## Protein abundance in parental A2780 human ovarian cancer cells [1-457 of 7326]

A2780 is a widely used human ovarian cancer cell line that is sensitive to cisplatin, a platinum drug that kills cells by crosslinking DNA. This parental line was the starting point from which a cisplatin-resistant derivative was raised. Here the parental cells, grown in standard medium, were lysed whole and their total proteome measured by label-free data-independent acquisition mass spectrometry.

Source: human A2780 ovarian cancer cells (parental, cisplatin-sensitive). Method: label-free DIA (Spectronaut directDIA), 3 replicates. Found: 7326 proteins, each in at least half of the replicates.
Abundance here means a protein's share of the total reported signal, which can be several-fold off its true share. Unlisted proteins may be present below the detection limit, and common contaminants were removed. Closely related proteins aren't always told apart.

gene_name	accession	protein_name	abundance (%)
ACTB	P60709	Actin, cytoplasmic 1	1.5
VIM	P08670	Vimentin	1.3
EEF1A1	P68104	Elongation factor 1-alpha 1	1.2
H2AC4/H2AC25/H2AC6	P04908	Histone H2A type 1-B/E	1.2
H2BC12/H2BC12L/H2BC4	O60814	Histone H2B type 1-K	1.1
TUBA1B	P68363	Tubulin alpha-1B chain	0.98
H4C1	P62805	Histone H4	0.7
HSP90AB1	P08238	Heat shock protein HSP 90-beta	0.68
PFN1	P07737	Profilin-1	0.57
HSPA8	P11142	Heat shock cognate 71 kDa protein	0.56
H3C1	P68431	Histone H3.1	0.54
GAPDH	P04406	Glyceraldehyde-3-phosphate dehydrogenase	0.53
HSPE1	P61604	10 kDa heat shock protein, mitochondrial	0.47
NPM1	P06748	Nucleophosmin	0.47
TUBB4B	P68371	Tubulin beta-4B chain	0.46
LDHB	P07195	L-lactate dehydrogenase B chain	0.42
PPIA	P62937	Peptidyl-prolyl cis-trans isomerase A	0.4
HSPA2	P54652	Heat shock-related 70 kDa protein 2	0.4
ENO1	P06733	Alpha-enolase	0.37
TUBB	P07437	Tubulin beta chain	0.37
LDHA	P00338	L-lactate dehydrogenase A chain	0.37
MIF	P14174	Macrophage migration inhibitory factor	0.36
HSPD1	P10809	60 kDa heat shock protein, mitochondrial	0.36
HNRNPA2B1	P22626	Heterogeneous nuclear ribonucleoproteins A2/B1	0.35
HNRNPA1	P09651	Heterogeneous nuclear ribonucleoprotein A1	0.34
EEF2	P13639	Elongation factor 2	0.32
YWHAB	P31946	14-3-3 protein beta/alpha	0.32
TPI1	P60174	Triosephosphate isomerase	0.32
HSPA5	P11021	Endoplasmic reticulum chaperone BiP	0.31
HSPA1A/HSPA1B	P0DMV8	Heat shock 70 kDa protein 1A	0.31
HNRNPC	P07910	Heterogeneous nuclear ribonucleoproteins C1/C2	0.3
HNRNPK	P61978	Heterogeneous nuclear ribonucleoprotein K	0.3
PKM	P14618	Pyruvate kinase PKM	0.29
NME2	P22392	Nucleoside diphosphate kinase B	0.28
NCL	P19338	Nucleolin	0.28
CALR	P27797	Calreticulin	0.27
PSAT1	Q9Y617	Phosphoserine aminotransferase	0.26
PRDX1	Q06830	Peroxiredoxin-1	0.26
RAN	P62826	GTP-binding nuclear protein Ran	0.26
ALDOA	P04075	Fructose-bisphosphate aldolase A	0.26
PGK1	P00558	Phosphoglycerate kinase 1	0.25
HNRNPDL	O14979	Heterogeneous nuclear ribonucleoprotein D-like	0.25
TUBA4B	Q9H853	Tubulin-like protein alpha-4B	0.24
HSP90B1	P14625	Endoplasmin	0.24
PRDX6	P30041	Peroxiredoxin-6	0.24
SERPINH1	P50454	Serpin H1	0.24
ATP5F1A	P25705	ATP synthase F(1) complex subunit alpha, mitochondrial	0.24
ENO2	P09104	Gamma-enolase	0.24
PCBP2	Q15366	Poly(rC)-binding protein 2	0.24
TRAP1	Q12931	Heat shock protein 75 kDa, mitochondrial	0.23
HNRNPU	Q00839	Heterogeneous nuclear ribonucleoprotein U	0.23
ATP5F1B	P06576	ATP synthase F(1) complex subunit beta, mitochondrial	0.22
HNRNPH1	P31943	Heterogeneous nuclear ribonucleoprotein H	0.22
CFL1	P23528	Cofilin-1	0.22
RPSA	P08865	Small ribosomal subunit protein uS2	0.22
HSP90AA1	P07900	Heat shock protein HSP 90-alpha	0.22
HSPA9	P38646	Stress-70 protein, mitochondrial	0.22
EIF4A1	P60842	Eukaryotic initiation factor 4A-I	0.21
LGALS1	P09382	Galectin-1	0.21
GSTP1	P09211	Glutathione S-transferase P	0.21
TPM3	P06753	Tropomyosin alpha-3 chain	0.2
TMSB4X	P62328	Thymosin beta-4	0.2
RPL6	Q02878	Large ribosomal subunit protein eL6	0.2
RPS25	P62851	Small ribosomal subunit protein eS25	0.19
RPL12	P30050	Large ribosomal subunit protein uL11	0.19
HNRNPD	Q14103	Heterogeneous nuclear ribonucleoprotein D0	0.19
STIP1	P31948	Stress-induced-phosphoprotein 1	0.19
EIF5A	P63241	Eukaryotic translation initiation factor 5A-1	0.18
PDIA3	P30101	Protein disulfide-isomerase A3	0.18
RPLP2	P05387	Large ribosomal subunit protein P2	0.18
RACK1	P63244	Small ribosomal subunit protein RACK1	0.18
H1-4	P10412	Histone H1.4	0.18
PARK7	Q99497	Parkinson disease protein 7	0.18
RPLP1	P05386	Large ribosomal subunit protein P1	0.18
VCL	P18206	Vinculin	0.18
PPIB	P23284	Peptidyl-prolyl cis-trans isomerase B	0.17
RPL27A	P46776	Large ribosomal subunit protein uL15	0.17
PGAM1	P18669	Phosphoglycerate mutase 1	0.17
PCBP1	Q15365	Poly(rC)-binding protein 1	0.17
RPS12	P25398	Small ribosomal subunit protein eS12	0.17
RPS8	P62241	Small ribosomal subunit protein eS8	0.17
EFTUD2	Q15029	116 kDa U5 small nuclear ribonucleoprotein component	0.17
PTGES3	Q15185	Prostaglandin E synthase 3	0.16
RPL4	P36578	Large ribosomal subunit protein uL4	0.16
HAS1	Q92839	Hyaluronan synthase 1	0.15
YWHAZ	P63104	14-3-3 protein zeta/delta	0.15
RPS3A	P61247	Small ribosomal subunit protein eS1	0.15
PABPC1	P11940	Polyadenylate-binding protein 1	0.15
SYNE1	Q8NF91	Nesprin-1	0.14
PRDX2	P32119	Peroxiredoxin-2	0.14
CLTC	Q00610	Clathrin heavy chain 1	0.14
MDH2	P40926	Malate dehydrogenase, mitochondrial	0.14
RPL18	Q07020	Large ribosomal subunit protein eL18	0.14
SLC25A5	P05141	ADP/ATP translocase 2	0.14
EEF1G	P26641	Elongation factor 1-gamma	0.14
PTBP2	Q9UKA9	Polypyrimidine tract-binding protein 2	0.14
TKT	P29401	Transketolase	0.14
RPL13	P26373	Large ribosomal subunit protein eL13	0.14
CALM1/CALM2/CALM3	P0DP23	Calmodulin-1	0.14
RPS3	P23396	Small ribosomal subunit protein uS3	0.13
CCT8	P50990	T-complex protein 1 subunit theta	0.13
RPLP0	P05388	Large ribosomal subunit protein uL10	0.13
DDX50	Q9BQ39	ATP-dependent RNA helicase DDX50	0.13
RPL7A	P62424	Large ribosomal subunit protein eL8	0.13
RPL27	P61353	Large ribosomal subunit protein eL27	0.13
RPL30	P62888	Large ribosomal subunit protein eL30	0.13
SRSF3	P84103	Serine/arginine-rich splicing factor 3	0.13
NONO	Q15233	Non-POU domain-containing octamer-binding protein	0.13
RPS10	P46783	Small ribosomal subunit protein eS10	0.13
HSPB1	P04792	Heat shock protein beta-1	0.13
TUBB2A	Q13885	Tubulin beta-2A chain	0.13
SRSF2	Q01130	Serine/arginine-rich splicing factor 2	0.13
RPL11	P62913	Large ribosomal subunit protein uL5	0.13
RPS18	P62269	Small ribosomal subunit protein uS13	0.13
DDX5	P17844	Probable ATP-dependent RNA helicase DDX5	0.13
RPS5	P46782	Small ribosomal subunit protein uS7	0.12
RPS4X	P62701	Small ribosomal subunit protein eS4, X isoform	0.12
EEF1B2	P24534	Elongation factor 1-beta	0.12
RPL8	P62917	Large ribosomal subunit protein uL2	0.12
POTEF	A5A3E0	POTE ankyrin domain family member F	0.12
ERP29	P30040	Endoplasmic reticulum resident protein 29	0.12
RPL15	P61313	Large ribosomal subunit protein eL15	0.12
HNRNPM	P52272	Heterogeneous nuclear ribonucleoprotein M	0.12
PPA1	Q15181	Inorganic pyrophosphatase	0.12
SET	Q01105	Protein SET	0.12
RPL3	P39023	Large ribosomal subunit protein uL3	0.12
RPL23	P62829	Large ribosomal subunit protein uL14	0.12
ILF2	Q12905	Interleukin enhancer-binding factor 2	0.12
DHX9	Q08211	ATP-dependent RNA helicase A	0.12
GANAB	Q14697	Neutral alpha-glucosidase AB	0.12
YWHAE	P62258	14-3-3 protein epsilon	0.12
RPS9	P46781	Small ribosomal subunit protein uS4	0.12
AHCY	P23526	Adenosylhomocysteinase	0.11
RPS13	P62277	Small ribosomal subunit protein uS15	0.11
PDIA6	Q15084	Protein disulfide-isomerase A6	0.11
EEF1D	P29692	Elongation factor 1-delta	0.11
RPS27A	P62979	Ubiquitin-ribosomal protein eS31 fusion protein	0.11
MDH1	P40925	Malate dehydrogenase, cytoplasmic	0.11
DDX39B	Q13838	Spliceosome RNA helicase DDX39B	0.11
RPS2	P15880	Small ribosomal subunit protein uS5	0.11
UPF2	Q9HAU5	Regulator of nonsense transcripts 2	0.11
SRSF11	Q05519	Serine/arginine-rich splicing factor 11	0.11
RPS7	P62081	Small ribosomal subunit protein eS7	0.11
RPS20	P60866	Small ribosomal subunit protein uS10	0.11
RPL7	P18124	Large ribosomal subunit protein uL30	0.11
HSPA4	P34932	Heat shock 70 kDa protein 4	0.11
RPS16	P62249	Small ribosomal subunit protein uS9	0.11
GLO1	Q04760	Lactoylglutathione lyase	0.11
RPS6	P62753	Small ribosomal subunit protein eS6	0.11
SRSF1	Q07955	Serine/arginine-rich splicing factor 1	0.11
RSU1	Q15404	Ras suppressor protein 1	0.1
SFPQ	P23246	Splicing factor, proline- and glutamine-rich	0.1
NASP	P49321	Nuclear autoantigenic sperm protein	0.1
KPNB1	Q14974	Importin subunit beta-1	0.1
UBE2N	P61088	Ubiquitin-conjugating enzyme E2 N	0.1
RPL36	Q9Y3U8	Large ribosomal subunit protein eL36	0.1
ST13	P50502	Hsc70-interacting protein	0.1
PDIA4	P13667	Protein disulfide-isomerase A4	0.1
PRDX3	P30048	Thioredoxin-dependent peroxide reductase, mitochondrial	0.1
PTBP1	P26599	Polypyrimidine tract-binding protein 1	0.1
XRCC5	P13010	X-ray repair cross-complementing protein 5	0.1
UQCC1	Q9NVA1	Ubiquinol-cytochrome c reductase complex assembly factor 1	0.1
RPL23A	P62750	Large ribosomal subunit protein uL23	0.099
RPS19	P39019	Small ribosomal subunit protein eS19	0.098
RPL19	P84098	Large ribosomal subunit protein eL19	0.098
ANP32A	P39687	Acidic leucine-rich nuclear phosphoprotein 32 family member A	0.098
LSM14B	Q9BX40	Protein LSM14 homolog B	0.098
CLIC1	O00299	Chloride intracellular channel protein 1	0.098
RPL31	P62899	Large ribosomal subunit protein eL31	0.097
PGD	P52209	6-phosphogluconate dehydrogenase, decarboxylating	0.096
SNRPD3	P62318	Small nuclear ribonucleoprotein Sm D3	0.095
RPS23	P62266	Small ribosomal subunit protein uS12	0.095
RPL35	P42766	Large ribosomal subunit protein uL29	0.094
RPL28	P46779	Large ribosomal subunit protein eL28	0.093
SRSF7	Q16629	Serine/arginine-rich splicing factor 7	0.092
PEBP1	P30086	Phosphatidylethanolamine-binding protein 1	0.092
ILF3	Q12906	Interleukin enhancer-binding factor 3	0.092
CACYBP	Q9HB71	Calcyclin-binding protein	0.092
SFN	P31947	14-3-3 protein sigma	0.091
PHGDH	O43175	D-3-phosphoglycerate dehydrogenase	0.091
RPL35A	P18077	Large ribosomal subunit protein eL33	0.091
RPS21	P63220	Small ribosomal subunit protein eS21	0.091
RPS28	P62857	Small ribosomal subunit protein eS28	0.091
XRCC6	P12956	X-ray repair cross-complementing protein 6	0.09
LRPPRC	P42704	Leucine-rich PPR motif-containing protein, mitochondrial	0.09
VCP	P55072	Transitional endoplasmic reticulum ATPase	0.09
HMGB1	P09429	High mobility group protein B1	0.09
RPL22	P35268	Large ribosomal subunit protein eL22	0.089
RPL24	P83731	Large ribosomal subunit protein eL24	0.089
NES	P48681	Nestin	0.089
ANXA5	P08758	Annexin A5	0.088
KHSRP	Q92945	Far upstream element-binding protein 2	0.088
PHB1	P35232	Prohibitin 1	0.088
TRIM28	Q13263	Transcription intermediary factor 1-beta	0.088
FUBP1	Q96AE4	Far upstream element-binding protein 1	0.088
RPL5	P46777	Large ribosomal subunit protein uL18	0.087
SNRPB	P14678	Small nuclear ribonucleoprotein-associated proteins B and B'	0.087
PCNA	P12004	Proliferating cell nuclear antigen	0.086
DUT	P33316	Deoxyuridine 5'-triphosphate nucleotidohydrolase, mitochondrial	0.086
SNRPGP15/SNRPG	A8MWD9	Putative small nuclear ribonucleoprotein G-like protein 15	0.086
ACTN1	P12814	Alpha-actinin-1	0.086
SNRPD2	P62316	Small nuclear ribonucleoprotein Sm D2	0.085
RPL17	P18621	Large ribosomal subunit protein uL22	0.085
RPL10	P27635	Large ribosomal subunit protein uL16	0.085
RPL34	P49207	Large ribosomal subunit protein eL34	0.084
HNRNPF	P52597	Heterogeneous nuclear ribonucleoprotein F	0.084
STMN1	P16949	Stathmin	0.084
CCT2	P78371	T-complex protein 1 subunit beta	0.083
CAPZA1	P52907	F-actin-capping protein subunit alpha-1	0.083
FKBP10	Q96AY3	Peptidyl-prolyl cis-trans isomerase FKBP10	0.083
UBA1	P22314	Ubiquitin-like modifier-activating enzyme 1	0.082
TUFM	P49411	Elongation factor Tu, mitochondrial	0.082
HNRNPL	P14866	Heterogeneous nuclear ribonucleoprotein L	0.082
WARS1	P23381	Tryptophan--tRNA ligase, cytoplasmic	0.082
RPS14	P62263	Small ribosomal subunit protein uS11	0.081
GART	P22102	Trifunctional purine biosynthetic protein adenosine-3	0.081
FKBP4	Q02790	Peptidyl-prolyl cis-trans isomerase FKBP4	0.08
DDX3X	O00571	ATP-dependent RNA helicase DDX3X	0.08
ACTA2	P62736	Actin, aortic smooth muscle	0.08
ASNS	P08243	Asparagine synthetase [glutamine-hydrolyzing]	0.079
RPL21	P46778	Large ribosomal subunit protein eL21	0.079
FUS	P35637	RNA-binding protein FUS	0.079
CCT6A	P40227	T-complex protein 1 subunit zeta	0.078
RPS11	P62280	Small ribosomal subunit protein uS17	0.078
NACA	E9PAV3	Nascent polypeptide-associated complex subunit alpha, muscle-specific form	0.078
PTCD2	Q8WV60	Pentatricopeptide repeat-containing protein 2, mitochondrial	0.078
ARMC9	Q7Z3E5	LisH domain-containing protein ARMC9	0.077
P4HB	P07237	Protein disulfide-isomerase	0.077
RPS15A	P62244	Small ribosomal subunit protein uS8	0.077
PA2G4	Q9UQ80	Proliferation-associated protein 2G4	0.077
TUBB8	Q3ZCM7	Tubulin beta-8 chain	0.076
PAFAH1B2	P68402	Platelet-activating factor acetylhydrolase IB subunit alpha2	0.076
ATIC	P31939	Bifunctional purine biosynthesis protein ATIC	0.076
H2BC26	Q8N257	Histone H2B type 3-B	0.076
RPL14	P50914	Large ribosomal subunit protein eL14	0.076
RPS27L	Q71UM5	Ribosomal protein eS27-like	0.075
CSE1L	P55060	Exportin-2	0.075
MTHFD1	P11586	C-1-tetrahydrofolate synthase, cytoplasmic	0.075
RPL26	P61254	Large ribosomal subunit protein uL24	0.075
IPO5	O00410	Importin-5	0.075
C1QBP	Q07021	Complement component 1 Q subcomponent-binding protein, mitochondrial	0.075
FLNA	P21333	Filamin-A	0.074
SRSF6	Q13247	Serine/arginine-rich splicing factor 6	0.074
STOML2	Q9UJZ1	Stomatin-like protein 2, mitochondrial	0.074
GDI2	P50395	Rab GDP dissociation inhibitor beta	0.073
ATP5PO	P48047	ATP synthase peripheral stalk subunit OSCP, mitochondrial	0.072
ISYNA1	Q9NPH2	Inositol-3-phosphate synthase 1	0.072
ETF1	P62495	Eukaryotic peptide chain release factor subunit 1	0.072
PAICS	P22234	Bifunctional phosphoribosylaminoimidazole carboxylase/phosphoribosylaminoimidazole succinocarboxamide synthetase	0.072
NUTF2	P61970	Nuclear transport factor 2	0.072
ANP32B	Q92688	Acidic leucine-rich nuclear phosphoprotein 32 family member B	0.072
IGF2BP1	Q9NZI8	Insulin-like growth factor 2 mRNA-binding protein 1	0.071
TXN	P10599	Thioredoxin	0.071
FASN	P49327	Fatty acid synthase	0.071
AKR1B1	P15121	Aldo-keto reductase family 1 member B1	0.07
CAND1	Q86VP6	Cullin-associated NEDD8-dissociated protein 1	0.07
AARS1	P49588	Alanine--tRNA ligase, cytoplasmic	0.07
CDK1	P06493	Cyclin-dependent kinase 1	0.07
DDT	P30046	D-dopachrome decarboxylase	0.07
HNRNPA0	Q13151	Heterogeneous nuclear ribonucleoprotein A0	0.07
H1-5	P16401	Histone H1.5	0.07
HNRNPA3	P51991	Heterogeneous nuclear ribonucleoprotein A3	0.069
IARS1	P41252	Isoleucine--tRNA ligase, cytoplasmic	0.069
SHMT2	P34897	Serine hydroxymethyltransferase, mitochondrial	0.069
RANBP1	P43487	Ran-specific GTPase-activating protein	0.069
RDX	P35241	Radixin	0.069
PSMA7	O14818	Proteasome subunit alpha type-7	0.068
SRP9	P49458	Signal recognition particle 9 kDa protein	0.068
YARS1	P54577	Tyrosine--tRNA ligase, cytoplasmic	0.068
CAP1	Q01518	Adenylyl cyclase-associated protein 1	0.068
GOT1	P17174	Aspartate aminotransferase, cytoplasmic	0.068
RUVBL1	Q9Y265	RuvB-like 1	0.067
PRDX5	P30044	Peroxiredoxin-5, mitochondrial	0.067
GSTO1	P78417	Glutathione S-transferase omega-1	0.067
TARS1	P26639	Threonine--tRNA ligase 1, cytoplasmic	0.067
GPI	P06744	Glucose-6-phosphate isomerase	0.067
SRRM2	Q9UQ35	Serine/arginine repetitive matrix protein 2	0.066
RPL9	P32969	Large ribosomal subunit protein uL6	0.066
POLD1	P28340	DNA polymerase delta catalytic subunit	0.066
DDX17	Q92841	Probable ATP-dependent RNA helicase DDX17	0.066
PSPH	P78330	Phosphoserine phosphatase	0.066
RPL32	P62910	Large ribosomal subunit protein eL32	0.066
TPM4	P67936	Tropomyosin alpha-4 chain	0.065
PSME1	Q06323	Proteasome activator complex subunit 1	0.065
NARS1	O43776	Asparagine--tRNA ligase, cytoplasmic	0.065
NAP1L1	P55209	Nucleosome assembly protein 1-like 1	0.065
NME1	P15531	Nucleoside diphosphate kinase A	0.065
HSPH1	Q92598	Heat shock protein 105 kDa	0.065
CKB	P12277	Creatine kinase B-type	0.065
LMNB1	P20700	Lamin-B1	0.065
RPL36A	P83881	Large ribosomal subunit protein eL42	0.064
YWHAG	P61981	14-3-3 protein gamma	0.064
PTMA	P06454	Prothymosin alpha	0.064
IMPDH2	P12268	Inosine-5'-monophosphate dehydrogenase 2	0.064
TXNDC17	Q9BRA2	Thioredoxin domain-containing protein 17	0.064
SSB	P05455	Lupus La protein	0.064
UBE2V1	Q13404	Ubiquitin-conjugating enzyme E2 variant 1	0.064
U2AF2	P26368	Splicing factor U2AF 65 kDa subunit	0.064
FAU	P62861	Ubiquitin-like FUBI-ribosomal protein eS30 fusion protein	0.063
SLC25A3	Q00325	Solute carrier family 25 member 3	0.063
RUVBL2	Q9Y230	RuvB-like 2	0.063
ELAVL1	Q15717	ELAV-like protein 1	0.063
RBM39	Q14498	RNA-binding protein 39	0.063
AK2	P54819	Adenylate kinase 2, mitochondrial	0.063
CCT4	P50991	T-complex protein 1 subunit delta	0.062
SUPT16H	Q9Y5B9	FACT complex subunit SPT16	0.062
TBCA	O75347	Tubulin-specific chaperone A	0.062
CCT5	P48643	T-complex protein 1 subunit epsilon	0.062
PSME2	Q9UL46	Proteasome activator complex subunit 2	0.062
ATAD3A	Q9NVI7	ATPase family AAA domain-containing protein 3A	0.061
RPS26	P62854	Small ribosomal subunit protein eS26	0.061
PSMA4	P25789	Proteasome subunit alpha type-4	0.061
MCM2	P49736	DNA replication licensing factor MCM2	0.061
GOT2	P00505	Aspartate aminotransferase, mitochondrial	0.061
MEX3D	Q86XN8	RNA-binding protein MEX3D	0.061
HNRNPR	O43390	Heterogeneous nuclear ribonucleoprotein R	0.061
TPT1	P13693	Translationally-controlled tumor protein	0.061
ACOT7	O00154	Cytosolic acyl coenzyme A thioester hydrolase	0.06
MCM3	P25205	DNA replication licensing factor MCM3	0.06
PRKDC	P78527	DNA-dependent protein kinase catalytic subunit	0.06
CCT3	P49368	T-complex protein 1 subunit gamma	0.06
SF3B3	Q15393	Splicing factor 3B subunit 3	0.06
PPP1CC	P36873	Serine/threonine-protein phosphatase PP1-gamma catalytic subunit	0.06
AHSA1	O95433	Activator of 90 kDa heat shock protein ATPase homolog 1	0.06
YBX1	P67809	Y-box-binding protein 1	0.059
KHDRBS1	Q07666	KH domain-containing, RNA-binding, signal transduction-associated protein 1	0.059
ETFB	P38117	Electron transfer flavoprotein subunit beta	0.059
SUB1	P53999	Activated RNA polymerase II transcriptional coactivator p15	0.059
PDHA1	P08559	Pyruvate dehydrogenase E1 component subunit alpha, somatic form, mitochondrial	0.059
TCP1	P17987	T-complex protein 1 subunit alpha	0.059
TIMM13	Q9Y5L4	Mitochondrial import inner membrane translocase subunit Tim13	0.059
PSMA5	P28066	Proteasome subunit alpha type-5	0.058
PAFAH1B3	Q15102	Platelet-activating factor acetylhydrolase IB subunit alpha1	0.058
APRT	P07741	Adenine phosphoribosyltransferase	0.058
EIF2S1	P05198	Eukaryotic translation initiation factor 2 subunit 1	0.058
PSMD8	P48556	26S proteasome non-ATPase regulatory subunit 8	0.058
MCM5	P33992	DNA replication licensing factor MCM5	0.057
RPS17	P08708	Small ribosomal subunit protein eS17	0.057
PRPF19	Q9UMS4	Pre-mRNA-processing factor 19	0.057
PSMC5	P62195	26S proteasome regulatory subunit 8	0.057
GARS1	P41250	Glycine--tRNA ligase	0.057
PSMA1	P25786	Proteasome subunit alpha type-1	0.057
EIF4G1	Q04637	Eukaryotic translation initiation factor 4 gamma 1	0.057
RPL13A	P40429	Large ribosomal subunit protein uL13	0.057
SEPTIN2	Q15019	Septin-2	0.056
PHB2	Q99623	Prohibitin-2	0.056
MAT2A	P31153	S-adenosylmethionine synthase isoform type-2	0.056
PUF60	Q9UHX1	Poly(U)-binding-splicing factor PUF60	0.056
CSTB	P04080	Cystatin-B	0.056
RPL10A	P62906	Large ribosomal subunit protein uL1	0.056
ESD	P10768	S-formylglutathione hydrolase	0.056
EIF4B	P23588	Eukaryotic translation initiation factor 4B	0.055
FABP5	Q01469	Fatty acid-binding protein 5	0.055
TPR	P12270	Nucleoprotein TPR	0.055
PABPC4	Q13310	Polyadenylate-binding protein 4	0.055
SF3B1	O75533	Splicing factor 3B subunit 1	0.055
EPRS1	P07814	Bifunctional glutamate/proline--tRNA ligase	0.055
PPP2R1A	P30153	Serine/threonine-protein phosphatase 2A 65 kDa regulatory subunit A alpha isoform	0.054
MATR3	P43243	Matrin-3	0.054
TALDO1	P37837	Transaldolase	0.054
SKP1	P63208	S-phase kinase-associated protein 1	0.054
COPA	P53621	Coatomer subunit alpha	0.054
JPT2	Q9H910	Jupiter microtubule associated homolog 2	0.054
WDR1	O75083	WD repeat-containing protein 1	0.054
CS	O75390	Citrate synthase, mitochondrial	0.053
MRPS25	P82663	Small ribosomal subunit protein mS25	0.053
MARS1	P56192	Methionine--tRNA ligase, cytoplasmic	0.053
RNH1	P13489	Ribonuclease inhibitor	0.053
PCK2	Q16822	Phosphoenolpyruvate carboxykinase [GTP], mitochondrial	0.053
UBE2V2	Q15819	Ubiquitin-conjugating enzyme E2 variant 2	0.053
CCT7	Q99832	T-complex protein 1 subunit eta	0.052
PSMA6	P60900	Proteasome subunit alpha type-6	0.052
RCC2	Q9P258	Protein RCC2	0.052
TPD52L2	O43399	Tumor protein D54	0.052
DYNC1H1	Q14204	Cytoplasmic dynein 1 heavy chain 1	0.052
ACTA1	P68133	Actin, alpha skeletal muscle	0.052
NUDC	Q9Y266	Nuclear migration protein nudC	0.052
SNU13	P55769	NHP2-like protein 1	0.051
COTL1	Q14019	Coactosin-like protein	0.051
EIF2S3	P41091	Eukaryotic translation initiation factor 2 subunit 3	0.051
ALDOC	P09972	Fructose-bisphosphate aldolase C	0.051
GMPS	P49915	GMP synthase [glutamine-hydrolyzing]	0.051
NUDT5	Q9UKK9	ADP-sugar pyrophosphatase	0.05
NEDD8	Q15843	Ubiquitin-like protein NEDD8	0.05
RPS24	P62847	Small ribosomal subunit protein eS24	0.05
ARF4	P18085	ADP-ribosylation factor 4	0.05
STAT1	P42224	Signal transducer and activator of transcription 1-alpha/beta	0.05
KPNA2	P52292	Importin subunit alpha-1	0.05
CLTA	P09496	Clathrin light chain A	0.049
ARHGDIA	P52565	Rho GDP-dissociation inhibitor 1	0.049
PRMT1	Q99873	Protein arginine N-methyltransferase 1	0.049
PFDN6	O15212	Prefoldin subunit 6	0.049
EIF3H	O15372	Eukaryotic translation initiation factor 3 subunit H	0.049
WDR45	Q9Y484	WD repeat domain phosphoinositide-interacting protein 4	0.049
HSD17B10	Q99714	3-hydroxyacyl-CoA dehydrogenase type-2	0.048
ACLY	P53396	ATP-citrate synthase	0.048
PFDN2	Q9UHV9	Prefoldin subunit 2	0.048
CBS	P35520	Cystathionine beta-synthase	0.048
PSMA3	P25788	Proteasome subunit alpha type-3	0.048
GSR	P00390	Glutathione reductase, mitochondrial	0.048
G3BP1	Q13283	Ras GTPase-activating protein-binding protein 1	0.048
DYNLL1	P63167	Dynein light chain 1, cytoplasmic	0.048
TXNDC5	Q8NBS9	Thioredoxin domain-containing protein 5	0.047
ANP32E	Q9BTT0	Acidic leucine-rich nuclear phosphoprotein 32 family member E	0.047
TXNDC12	O95881	Thioredoxin domain-containing protein 12	0.047
EIF3A	Q14152	Eukaryotic translation initiation factor 3 subunit A	0.047
APEX1	P27695	DNA repair nuclease/redox regulator APEX1	0.047
SARNP	P82979	SAP domain-containing ribonucleoprotein	0.047
PRKCSH	P14314	Glucosidase 2 subunit beta	0.047
NOLC1	Q14978	Nucleolar and coiled-body phosphoprotein 1	0.047
CTSD	P07339	Cathepsin D	0.047
YWHAQ	P27348	14-3-3 protein theta	0.046
CTNNA1	P35221	Catenin alpha-1	0.046
SNRNP70	P08621	U1 small nuclear ribonucleoprotein 70 kDa	0.046
TXNL1	O43396	Thioredoxin-like protein 1	0.046
DAZAP1	Q96EP5	DAZ-associated protein 1	0.046
RBMX	P38159	RNA-binding motif protein, X chromosome	0.046
SSRP1	Q08945	FACT complex subunit SSRP1	0.046
HNRNPAB	Q99729	Heterogeneous nuclear ribonucleoprotein A/B	0.046
BOLA2	Q9H3K6	BolA-like protein 2	0.046
MYL6	P60660	Myosin light polypeptide 6	0.046
CAPZB	P47756	F-actin-capping protein subunit beta	0.046
RBBP4	Q09028	Histone-binding protein RBBP4	0.046
DNM1L	O00429	Dynamin-1-like protein	0.045
EIF3C	Q99613	Eukaryotic translation initiation factor 3 subunit C	0.045
RPL29	P47914	Large ribosomal subunit protein eL29	0.045
PARP1	P09874	Poly [ADP-ribose] polymerase 1	0.045
ATP5PD	O75947	ATP synthase peripheral stalk subunit d, mitochondrial	0.045
IPO7	O95373	Importin-7	0.045
MACROH2A1	O75367	Core histone macro-H2A.1	0.045
CNN3	Q15417	Calponin-3	0.045
ARCN1	P48444	Coatomer subunit delta	0.045
ALDH7A1	P49419	Alpha-aminoadipic semialdehyde dehydrogenase	0.045
ETFA	P13804	Electron transfer flavoprotein subunit alpha, mitochondrial	0.045
CKMT1A	P12532	Creatine kinase U-type, mitochondrial	0.044
MYH10	P35580	Myosin-10	0.044
PSMB6	P28072	Proteasome subunit beta type-6	0.044
FLNB	O75369	Filamin-B	0.044
SUPT6H	Q7KZ85	Transcription elongation factor SPT6	0.044
SRSF9	Q13242	Serine/arginine-rich splicing factor 9	0.044
VDAC1	P21796	Non-selective voltage-gated ion channel VDAC1	0.044
PSMC4	P43686	26S proteasome regulatory subunit 6B	0.044
CLNS1A	P54105	Methylosome subunit pICln	0.044
DARS1	P14868	Aspartate--tRNA ligase, cytoplasmic	0.044
SLIRP	Q9GZT3	SRA stem-loop-interacting RNA-binding protein, mitochondrial	0.044
COX5A	P20674	Cytochrome c oxidase subunit 5A, mitochondrial	0.044
LAP3	P28838	Cytosol aminopeptidase	0.044
PRMT5	O14744	Protein arginine N-methyltransferase 5	0.044
ARF1	P84077	ADP-ribosylation factor 1	0.043
CNBP	P62633	CCHC-type zinc finger nucleic acid binding protein	0.043
ANXA6	P08133	Annexin A6	0.043
API5	Q9BZZ5	Apoptosis inhibitor 5	0.043
TRMT112	Q9UI30	Multifunctional methyltransferase subunit TRM112-like protein	0.043
EIF4H	Q15056	Eukaryotic translation initiation factor 4H	0.043
TFRC	P02786	Transferrin receptor protein 1	0.043
NUDT21	O43809	Cleavage and polyadenylation specificity factor subunit 5	0.043
SUGT1	Q9Y2Z0	Protein SGT1 homolog	0.042

Cytoskeletal proteins lead the list, with actin, vimentin and tubulins, alongside core histones, translation elongation factors and chaperones such as HSP90 and HSC70. Glycolytic enzymes (GAPDH, enolase, lactate dehydrogenases, triosephosphate isomerase, pyruvate kinase, aldolase) are also near the top, as expected for a fast-growing cancer line. Some isoform calls, such as the testis-enriched HSPA2, may partly reflect peptides shared with more common relatives.